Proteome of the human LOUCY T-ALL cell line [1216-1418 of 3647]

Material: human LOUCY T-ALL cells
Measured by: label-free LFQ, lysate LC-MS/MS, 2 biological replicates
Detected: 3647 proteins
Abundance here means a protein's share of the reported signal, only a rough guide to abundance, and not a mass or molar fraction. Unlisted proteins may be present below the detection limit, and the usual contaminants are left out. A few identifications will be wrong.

| rank | gene name | protein name | amount (ppm) |
| --- | --- | --- | --- |
| 1216 | UBE2D3 | Ubiquitin-conjugating enzyme E2 D3 | 93 |
| 1217 | EEF1E1 | Eukaryotic translation elongation factor 1 epsilon-1 | 93 |
| 1218 | SCFD1 | Sec1 family domain-containing protein 1 | 93 |
| 1219 | TIPRL | TIP41-like protein | 93 |
| 1220 | PPP1R7 | Protein phosphatase 1 regulatory subunit 7 | 93 |
| 1221 | MCTS1 | Malignant T-cell-amplified sequence 1 | 93 |
| 1222 | RSU1 | Ras suppressor protein 1 | 93 |
| 1223 | UNC45A | Protein unc-45 homolog A | 93 |
| 1224 | MAP2K1 | Dual specificity mitogen-activated protein kinase kinase 1 | 92 |
| 1225 | M6PR | Cation-dependent mannose-6-phosphate receptor | 92 |
| 1226 | PPID | Peptidyl-prolyl cis-trans isomerase D | 92 |
| 1227 | SEC23B | Protein transport protein Sec23B | 92 |
| 1228 | IL16 | Pro-interleukin-16 | 92 |
| 1229 | AGL | Glycogen debranching enzyme | 92 |
| 1230 | RPRD1B | Regulation of nuclear pre-mRNA domain-containing protein 1B | 92 |
| 1231 | UNC13D | Protein unc-13 homolog D | 92 |
| 1232 | TOMM40 | Mitochondrial import receptor subunit TOM40 homolog | 91 |
| 1233 | NOP2 | 28S rRNA (cytosine(4447)-C(5))-methyltransferase | 91 |
| 1234 | TUBA4A | Tubulin alpha-4A chain | 91 |
| 1235 | DNPEP | Aspartyl aminopeptidase | 91 |
| 1236 | ACSL3 | Fatty acid CoA ligase Acsl3 | 90 |
| 1237 | MTCH2 | Mitochondrial carrier homolog 2 | 90 |
| 1238 | PFDN1 | Prefoldin subunit 1 | 90 |
| 1239 | SART1 | U4/U6.U5 tri-snRNP-associated protein 1 | 90 |
| 1240 | SPN | Leukosialin | 90 |
| 1241 | RNASEH2B | Ribonuclease H2 subunit B | 90 |
| 1242 | MGMT | Methylated-DNA--protein-cysteine methyltransferase | 89 |
| 1243 | TTN | Titin | 89 |
| 1244 | TPM1 | Tropomyosin alpha-1 chain | 89 |
| 1245 | RBM10 | RNA-binding protein 10 | 89 |
| 1246 | FKBP8 | Peptidyl-prolyl cis-trans isomerase FKBP8 | 89 |
| 1247 | ARHGEF6 | Rho guanine nucleotide exchange factor 6 | 89 |
| 1248 | CMPK1 | UMP-CMP kinase | 88 |
| 1249 | CPSF3 | Cleavage and polyadenylation specificity factor subunit 3 | 88 |
| 1250 | PLCG1 | 1-phosphatidylinositol 4,5-bisphosphate phosphodiesterase gamma-1 | 88 |
| 1251 | SLC25A11 | Mitochondrial 2-oxoglutarate/malate carrier protein | 88 |
| 1252 | PDCD4 | Programmed cell death protein 4 | 88 |
| 1253 | ALDH16A1 | Aldehyde dehydrogenase family 16 member A1 | 88 |
| 1254 | DRG1 | Developmentally-regulated GTP-binding protein 1 | 88 |
| 1255 | TMEM33 | Transmembrane protein 33 | 88 |
| 1256 | BCCIP | BRCA2 and CDKN1A-interacting protein | 88 |
| 1257 | SMNDC1 | Survival of motor neuron-related-splicing factor 30 | 87 |
| 1258 | PGRMC1 | Membrane-associated progesterone receptor component 1 | 87 |
| 1259 | LMAN2 | Vesicular integral-membrane protein VIP36 | 87 |
| 1260 | PPM1H | Protein phosphatase 1H | 87 |
| 1261 | OPA1 | Dynamin-like GTPase OPA1, mitochondrial | 87 |
| 1262 | APMAP | Adipocyte plasma membrane-associated protein | 87 |
| 1263 | ATP6V1B2/ATP6V1B1 | V-type proton ATPase subunit B, brain isoform | 87 |
| 1264 | TRMT112 | Multifunctional methyltransferase subunit TRM112-like protein | 87 |
| 1265 | TCOF1 | Treacle protein | 87 |
| 1266 | ATP5F1C | ATP synthase F(1) complex subunit gamma, mitochondrial | 87 |
| 1267 | DNMT3A | DNA (cytosine-5)-methyltransferase 3A | 87 |
| 1268 | NUP153 | Nuclear pore complex protein Nup153 | 87 |
| 1269 | ADK | Adenosine kinase | 86 |
| 1270 | TOMM22 | Mitochondrial import receptor subunit TOM22 homolog | 86 |
| 1271 | LSM4 | U6 snRNA-associated Sm-like protein LSm4 | 86 |
| 1272 | THOP1 | Thimet oligopeptidase | 86 |
| 1273 | YLPM1 | YLP motif-containing protein 1 | 86 |
| 1274 | COPS2 | COP9 signalosome complex subunit 2 | 86 |
| 1275 | SMARCD2 | SWI/SNF-related matrix-associated actin-dependent regulator of chromatin subfamily D member 2 | 86 |
| 1276 | ARHGEF7 | Rho guanine nucleotide exchange factor 7 | 86 |
| 1277 | NIPSNAP1 | Protein NipSnap homolog 1 | 86 |
| 1278 | MOV10 | Helicase MOV-10 | 86 |
| 1279 | CSNK2A2 | Casein kinase II subunit alpha' | 85 |
| 1280 | ILKAP | Integrin-linked kinase-associated serine/threonine phosphatase 2C | 85 |
| 1281 | SEPHS1 | Selenide, water dikinase 1 | 85 |
| 1282 | NOLC1 | Nucleolar and coiled-body phosphoprotein 1 | 85 |
| 1283 | LSM14A | Protein LSM14 homolog A | 85 |
| 1284 | MTHFD2 | Bifunctional methylenetetrahydrofolate dehydrogenase/cyclohydrolase, mitochondrial | 85 |
| 1285 | KCNAB2/KCNAB1 | Voltage-gated potassium channel subunit beta-2 | 85 |
| 1286 | COPG2/PIGB | Coatomer subunit gamma-2 | 84 |
| 1287 | CIAPIN1 | Anamorsin | 84 |
| 1288 | TP53BP1 | TP53-binding protein 1 | 83 |
| 1289 | RUNX1 | Runt-related transcription factor 1 | 83 |
| 1290 | UBASH3B | Ubiquitin-associated and SH3 domain-containing protein B | 83 |
| 1291 | PPP3CA | Protein phosphatase 3 catalytic subunit alpha | 83 |
| 1292 | TNPO3 | Transportin-3 | 83 |
| 1293 | EDF1 | Endothelial differentiation-related factor 1 | 83 |
| 1294 | MCMBP | Mini-chromosome maintenance complex-binding protein | 82 |
| 1295 | SF3B5 | Splicing factor 3B subunit 5 | 82 |
| 1296 | SLC25A6 | ADP/ATP translocase 3 | 82 |
| 1297 | PTPN11 | Tyrosine-protein phosphatase non-receptor type 11 | 82 |
| 1298 | TRAP1 | Heat shock protein 75 kDa, mitochondrial | 82 |
| 1299 | MAGED2/TRO | Melanoma-associated antigen D2 | 82 |
| 1300 | NOMO2/NOMO3 | BOS complex subunit NOMO2 | 81 |
| 1301 | ABCD3 | ATP-binding cassette sub-family D member 3 | 81 |
| 1302 | GATD3 | Glutamine amidotransferase-like class 1 domain-containing protein 3, mitochondrial | 81 |
| 1303 | ARF6 | ADP-ribosylation factor 6 | 80 |
| 1304 | GORASP2 | Golgi reassembly-stacking protein 2 | 80 |
| 1305 | USP9X/USP9Y | Ubiquitin carboxyl-terminal hydrolase 9X | 80 |
| 1306 | BZW2 | eIF5-mimic protein 1 | 80 |
| 1307 | FAM136A | Protein FAM136A | 80 |
| 1308 | ATOX1 | Copper transport protein ATOX1 | 79 |
| 1309 | PRKACB | cAMP-dependent protein kinase catalytic subunit beta | 79 |
| 1310 | UBE2T | Ubiquitin-conjugating enzyme E2 T | 79 |
| 1311 | PDE12 | 2',5'-phosphodiesterase 12 | 79 |
| 1312 | FANCI | Fanconi anemia group I protein | 79 |
| 1313 | METAP2 | Methionine aminopeptidase 2 | 79 |
| 1314 | SMARCB1 | SWI/SNF-related matrix-associated actin-dependent regulator of chromatin subfamily B member 1 | 79 |
| 1315 | SERPINB6 | Serpin B6 | 79 |
| 1316 | OGDH | 2-oxoglutarate dehydrogenase complex component E1 | 79 |
| 1317 | TOR1AIP1 | Torsin-1A-interacting protein 1 | 78 |
| 1318 | CARS1 | Cysteine--tRNA ligase, cytoplasmic | 78 |
| 1319 | NAA50 | N-alpha-acetyltransferase 50 | 78 |
| 1320 | UBR7 | Putative E3 ubiquitin-protein ligase UBR7 | 78 |
| 1321 | RBM17 | Splicing factor 45 | 78 |
| 1322 | TERF2IP | Telomeric repeat-binding factor 2-interacting protein 1 | 78 |
| 1323 | IK | Protein Red | 77 |
| 1324 | IDE | Insulin-degrading enzyme | 77 |
| 1325 | SNW1 | SNW domain-containing protein 1 | 77 |
| 1326 | MCCC2 | Methylcrotonoyl-CoA carboxylase beta chain, mitochondrial | 77 |
| 1327 | PLAA | Phospholipase A-2-activating protein | 77 |
| 1328 | PLCG2 | 1-phosphatidylinositol 4,5-bisphosphate phosphodiesterase gamma-2 | 77 |
| 1329 | TPD52 | Tumor protein D52 | 76 |
| 1330 | SCAMP3 | Secretory carrier-associated membrane protein 3 | 76 |
| 1331 | GATAD2A | Transcriptional repressor p66-alpha | 76 |
| 1332 | ADI1 | Acireductone dioxygenase | 76 |
| 1333 | RTN3 | Reticulon-3 | 76 |
| 1334 | RFTN1 | Raftlin | 76 |
| 1335 | PCK2/PCK1 | Phosphoenolpyruvate carboxykinase [GTP], mitochondrial | 76 |
| 1336 | ELAC2 | Zinc phosphodiesterase ELAC protein 2 | 76 |
| 1337 | IMPA1 | Inositol monophosphatase 1 | 76 |
| 1338 | CLINT1 | Clathrin interactor 1 | 76 |
| 1339 | PBRM1 | Protein polybromo-1 | 76 |
| 1340 | SF3A2 | Splicing factor 3A subunit 2 | 75 |
| 1341 | PLPBP | Pyridoxal phosphate homeostasis protein | 75 |
| 1342 | NMT1 | Glycylpeptide N-tetradecanoyltransferase 1 | 75 |
| 1343 | PPP6C | Serine/threonine-protein phosphatase 6 catalytic subunit | 75 |
| 1344 | GPS1 | COP9 signalosome complex subunit 1 | 75 |
| 1345 | COMT | Catechol O-methyltransferase | 75 |
| 1346 | ARRB2 | Beta-arrestin-2 | 75 |
| 1347 | SRPK1/SRPK3 | SRSF protein kinase 1 | 74 |
| 1348 | COX7A2 | Cytochrome c oxidase subunit 7A2, mitochondrial | 74 |
| 1349 | NUDCD1 | NudC domain-containing protein 1 | 74 |
| 1350 | EIF1 | Eukaryotic translation initiation factor 1 | 74 |
| 1351 | OSBPL8 | Oxysterol-binding protein-related protein 8 | 74 |
| 1352 | AASDHPPT | L-aminoadipate-semialdehyde dehydrogenase-phosphopantetheinyl transferase | 73 |
| 1353 | PPP6R1 | Serine/threonine-protein phosphatase 6 regulatory subunit 1 | 73 |
| 1354 | SF3B4 | Splicing factor 3B subunit 4 | 73 |
| 1355 | POLR2H | DNA-directed RNA polymerases I, II, and III subunit RPABC3 | 73 |
| 1356 | LNPEP | Leucyl-cystinyl aminopeptidase | 73 |
| 1357 | CRYZ | Quinone oxidoreductase | 73 |
| 1358 | TUBG1/TUBG2 | Tubulin gamma-1 chain | 73 |
| 1359 | SAMM50 | Sorting and assembly machinery component 50 homolog | 73 |
| 1360 | IPO9 | Importin-9 | 73 |
| 1361 | KIF2A/KIF2B | Kinesin-like protein KIF2A | 72 |
| 1362 | SH2D1A | SH2 domain-containing protein 1A | 72 |
| 1363 | CD2AP | CD2-associated protein | 72 |
| 1364 | TXLNA | Alpha-taxilin | 72 |
| 1365 | CZIB | CXXC motif containing zinc binding protein | 72 |
| 1366 | RAP1A | Ras-related protein Rap-1A | 72 |
| 1367 | KPNA1 | Importin subunit alpha-5 | 72 |
| 1368 | CKAP4 | Cytoskeleton-associated protein 4 | 72 |
| 1369 | ADD1 | Alpha-adducin | 72 |
| 1370 | GALNT1/GALNT13 | Polypeptide N-acetylgalactosaminyltransferase 1 | 72 |
| 1371 | SH3KBP1 | SH3 domain-containing kinase-binding protein 1 | 72 |
| 1372 | LSM3 | U6 snRNA-associated Sm-like protein LSm3 | 72 |
| 1373 | HPGDS | Hematopoietic prostaglandin D synthase | 72 |
| 1374 | SEC63 | Translocation protein SEC63 homolog | 71 |
| 1375 | SNX6/SNX32 | Sorting nexin-6 | 71 |
| 1376 | MT-CO2 | Cytochrome c oxidase subunit 2 | 71 |
| 1377 | GCLC | Glutamate--cysteine ligase catalytic subunit | 71 |
| 1378 | NCOA5 | Nuclear receptor coactivator 5 | 71 |
| 1379 | PRPSAP2 | Phosphoribosyl pyrophosphate synthase-associated protein 2 | 71 |
| 1380 | CDKN2AIP | CDKN2A-interacting protein | 71 |
| 1381 | GRSF1 | G-rich sequence factor 1 | 71 |
| 1382 | HPCAL1/HPCA | Hippocalcin-like protein 1 | 71 |
| 1383 | PSMD9 | 26S proteasome non-ATPase regulatory subunit 9 | 71 |
| 1384 | PAIP1 | Polyadenylate-binding protein-interacting protein 1 | 71 |
| 1385 | TBCD | Tubulin-specific chaperone D | 71 |
| 1386 | UBE2V2 | Ubiquitin-conjugating enzyme E2 variant 2 | 70 |
| 1387 | CELF1 | CUGBP Elav-like family member 1 | 70 |
| 1388 | MESD | LRP chaperone MESD | 70 |
| 1389 | OSTF1 | Osteoclast-stimulating factor 1 | 70 |
| 1390 | FAH | Fumarylacetoacetase | 70 |
| 1391 | NRDC | Nardilysin | 70 |
| 1392 | MTDH | Protein LYRIC | 69 |
| 1393 | RRP1B | Ribosomal RNA processing protein 1 homolog B | 69 |
| 1394 | GAMT | Guanidinoacetate N-methyltransferase | 69 |
| 1395 | NUP133 | Nuclear pore complex protein Nup133 | 69 |
| 1396 | GET3 | ATPase GET3 | 69 |
| 1397 | TAOK3 | Serine/threonine-protein kinase TAO3 | 69 |
| 1398 | CORO7/PAM16 | Coronin-7 | 68 |
| 1399 | WIPF1 | WAS/WASL-interacting protein family member 1 | 68 |
| 1400 | ACADVL | Very long-chain specific acyl-CoA dehydrogenase, mitochondrial | 68 |
| 1401 | ATP5PB | ATP synthase peripheral stalk subunit b, mitochondrial | 68 |
| 1402 | RBM26 | RNA-binding protein 26 | 68 |
| 1403 | SLC1A5 | Neutral amino acid transporter B(0) | 68 |
| 1404 | TTC1 | Tetratricopeptide repeat protein 1 | 68 |
| 1405 | DBI | Acyl-CoA-binding protein | 68 |
| 1406 | BCAS2 | Pre-mRNA-splicing factor SPF27 | 68 |
| 1407 | NOSIP | Nitric oxide synthase-interacting protein | 68 |
| 1408 | BTF3L4 | Transcription factor BTF3 homolog 4 | 68 |
| 1409 | KIFC1 | Kinesin-like protein KIFC1 | 68 |
| 1410 | HMGN1 | Non-histone chromosomal protein HMG-14 | 68 |
| 1411 | MYDGF | Myeloid-derived growth factor | 68 |
| 1412 | WDR43 | WD repeat-containing protein 43 | 68 |
| 1413 | USP39 | Ubiquitin carboxyl-terminal hydrolase 39 | 68 |
| 1414 | ERG | Transcriptional regulator ERG | 68 |
| 1415 | ANKLE2 | Ankyrin repeat and LEM domain-containing protein 2 | 67 |
| 1416 | NXF1 | Nuclear RNA export factor 1 | 67 |
| 1417 | CD3D | T-cell surface glycoprotein CD3 delta chain | 67 |
| 1418 | VAMP3 | Vesicle-associated membrane protein 3 | 67 |